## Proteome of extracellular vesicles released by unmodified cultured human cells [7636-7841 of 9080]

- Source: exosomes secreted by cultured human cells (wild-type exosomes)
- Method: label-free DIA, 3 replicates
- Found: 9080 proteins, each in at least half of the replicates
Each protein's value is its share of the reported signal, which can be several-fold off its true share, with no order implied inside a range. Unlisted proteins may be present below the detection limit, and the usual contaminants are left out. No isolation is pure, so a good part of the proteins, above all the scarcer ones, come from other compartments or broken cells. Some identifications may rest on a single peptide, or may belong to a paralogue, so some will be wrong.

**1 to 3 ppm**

| gene | known location |
| --- | --- |
| ABAT | mitochondrion |
| ACAD11 | peroxisome and mitochondrion |
| ADA | cell membrane and cell junction |
| ADAM19 | membrane |
| ADAMTS10 | secreted and extracellular space |
| AFF4 | nucleus and chromosome |
| AKAP3 | cytoplasmic vesicle and secretory vesicle |
| ALKAL2 | secreted and cell membrane |
| APBA2 |  |
| ARAP3 | cytoplasm and cytoskeleton |
| ARMCX5 |  |
| ARRDC3 | cytoplasm and cell membrane |
| ATAD2 | nucleus |
| ATP5PD | mitochondrion |
| B3GLCT | endoplasmic reticulum |
| BLOC1S6 | cytoplasm and membrane |
| BLTP3B | cytoplasm and cytosol |
| BMAL1 | nucleus and cytoplasm |
| BORCS7 | lysosome |
| BPHL | mitochondrion |
| BRD7 | nucleus and chromosome |
| BTBD1 | cytoplasm |
| C2orf49 | nucleus |
| C9orf40 |  |
| CCDC174 | nucleus |
| CCDC3 | secreted |
| CCHCR1 | cytoplasm and nucleus |
| CDR2 |  |
| CDX2 | nucleus |
| CENPM | nucleus and cytoplasm |
| CEP15 | cell projection and cilium |
| CERCAM | endoplasmic reticulum |
| CHGB | secreted |
| CHKB |  |
| CKS2 |  |
| CNPY3 | endoplasmic reticulum |
| COL23A1 | cell membrane |
| COLGALT2 | endoplasmic reticulum |
| COPRS | nucleus |
| COQ9 | mitochondrion |
| COX20 | mitochondrion |
| CPLX1 | cytoplasm and cytosol |
| CREB5 | nucleus |
| CSGALNACT1 | Golgi |
| CWC25 | nucleus |
| CYTH3 | cytoplasm and cytosol |
| DDX31 | nucleus and nucleolus |
| DDX55 | nucleus and nucleoplasm |
| DGUOK | mitochondrion |
| DHX32 | nucleus and mitochondrion |
| DISP1 | membrane |
| DKKL1 | secreted and cytoplasmic vesicle |
| DOCK8 | cytoplasm and cell membrane |
| DTX2 | cytoplasm and nucleus |
| EARS2 | mitochondrion |
| EIF4E3 |  |
| EIF4ENIF1 | cytoplasm and p-body |
| ELF2 | nucleus |
| ELOA | nucleus |
| EPB41L4A | cytoplasm and cytoskeleton |
| EXO1 | nucleus |
| EXOG | mitochondrion |
| FAM13B |  |
| FANCF | nucleus |
| FDXACB1 |  |
| FDXR | mitochondrion |
| FEM1A | mitochondrion and cytoplasm |
| FIS1 | mitochondrion and peroxisome |
| FMOD | secreted and extracellular space |
| FOXO1 | cytoplasm and nucleus |
| FRS3 | membrane |
| FSTL4 | secreted |
| GALNT3 | Golgi |
| GALNT4 | Golgi |
| GLB1L | secreted |
| GLI3 | nucleus and cytoplasm |
| GPATCH8 |  |
| GPRIN3 |  |
| GRK5 | cytoplasm and nucleus |
| GTF3C6 | nucleus |
| HAS2 | cell membrane and endoplasmic reticulum |
| HMG20B | nucleus and chromosome |
| HMGXB4 | nucleus |
| HNF1A/HNF1B/HMBOX1 | nucleus |
| HOXA10 | nucleus |
| IFIH1 | cytoplasm and nucleus |
| IFIT1 | cytoplasm |
| IL17D | secreted |
| INVS | cytoplasm and cytoskeleton |
| IRF2BP2 | cytoplasm and nucleus |
| ITPKA | cytoplasm and cytoskeleton |
| KLHL25 |  |
| KLHL28 |  |
| LANCL3 |  |
| LEFTY2 | secreted |
| LMOD1 | cytoplasm and myofibril |
| LRRC8D | cell membrane and endoplasmic reticulum |
| LYST | cytoplasm |
| MAIP1 | mitochondrion |
| MAL2 | cell membrane and apical cell membrane |
| MAP2 | cytoplasm and cytoskeleton |
| MAPKAPK5 | cytoplasm and nucleus |
| MCM10 | nucleus |
| MCTS2 | cytoplasm |
| MED12L | nucleus |
| MFHAS1 | cytoplasm |
| MRAS | cell membrane |
| MRPL20 | mitochondrion |
| MRPL24 | mitochondrion |
| MRPL38 | mitochondrion |
| MTFR2 | mitochondrion |
| NARF | nucleus |
| NCKAP1L | cell membrane and cytoplasm |
| NDUFB1 | mitochondrion |
| NDUFB8 | mitochondrion |
| NEK2 | nucleus and nucleolus |
| NEPRO | nucleus and nucleolus |
| NHSL2 |  |
| NLGN3 | cell membrane and synapse |
| NOL4 | nucleus and nucleolus |
| NOS2 | cytoplasm and cytosol |
| NR2C1 | nucleus and pml body |
| NRSN2 | membrane |
| NSUN5P2 |  |
| OSBPL7 | cytoplasm and cytosol |
| PARD6B | cytoplasm and cell membrane |
| PCDHGA9 | cell membrane |
| PDE1B | cytoplasm and cytosol |
| PDLIM2 | cytoplasm and nucleus |
| PGK2 | cytoplasm |
| PHC1 | nucleus |
| PHF21A | nucleus |
| PMAIP1 | mitochondrion |
| POLG2 | mitochondrion |
| PPAN | nucleus and nucleolus |
| PPP1R16B | cell membrane and nucleus |
| PPP1R18 | cytoplasm and cytoskeleton |
| PPP2CA | cytoplasm and nucleus |
| PRAG1 | cytoplasm and cell junction |
| PRDM4 | nucleus |
| PRSS21 | cell membrane |
| PTCD3 | mitochondrion |
| RAB40C | cell membrane and cytoplasm |
| RAD51B | nucleus |
| RAI1 | cytoplasm and nucleus |
| RASGEF1B/RASGEF1C | early endosome and late endosome |
| RBBP8 | nucleus and chromosome |
| RBL2 | nucleus |
| RBM33 | nucleus and cytoplasm |
| RCHY1 | nucleus and cytoplasm |
| RFX5 | nucleus |
| RMND5B | cytoplasm and cytosol |
| RND1 | cell membrane and cytoplasm |
| RNF141 | membrane |
| RNF19A | membrane and cytoplasm |
| RPL26L1 |  |
| RWDD1 |  |
| SEC62 | endoplasmic reticulum |
| SELENOT | endoplasmic reticulum |
| SETD4 | cytoplasm and cytosol |
| SFMBT1 | nucleus |
| SFR1 | nucleus |
| SIVA1 | cytoplasm and nucleus |
| SLC25A11 | mitochondrion |
| SLC27A2 | endoplasmic reticulum and peroxisome |
| SLC2A6 | lysosome |
| SLC47A1 | cell membrane and apical cell membrane |
| SLC7A11 | cell membrane and cell projection |
| SLC9B2 | cell membrane and mitochondrion |
| SMIM1 | cell membrane |
| SRA1 | nucleus and cytoplasm |
| SRFBP1 | cytoplasm and perinuclear region |
| SSBP2 | nucleus |
| ST6GALNAC3 | Golgi |
| STARD10 | cell projection and cilium |
| STK17B | nucleus and cell membrane |
| STMN3 | Golgi and cell projection |
| SVIL | cell membrane and cytoplasm |
| TENM1 | cell membrane and nucleus |
| TENT2 | cytoplasm and nucleus |
| TGOLN2 | cell membrane and Golgi |
| THAP9 |  |
| TMCO6 | membrane |
| TMEM165 | Golgi |
| TNFAIP8L1 | cytoplasm |
| TOX4 | nucleus and chromosome |
| TPCN1 | lysosome and endosome membrane |
| TRIM38 | cytoplasm |
| TRO |  |
| TSHZ3 | nucleus and cell projection |
| TXNL4B | nucleus |
| VASN | membrane and secreted |
| VDAC3 | mitochondrion and membrane |
| VWA8 | mitochondrion and peroxisome |
| XRCC2 | nucleus and cytoplasm |
| ZBTB24 | nucleus |
| ZBTB5 | nucleus |
| ZFP91 | nucleus |
| ZNF428 |  |
| ZNF48 | nucleus |
| ZNF511 | nucleus |
| ZNF555 | nucleus |
| ZNF562 | nucleus |
| ZNF706 | cytoplasm and nucleus |
| ZNF787 | nucleus |
| ZSCAN26 | nucleus |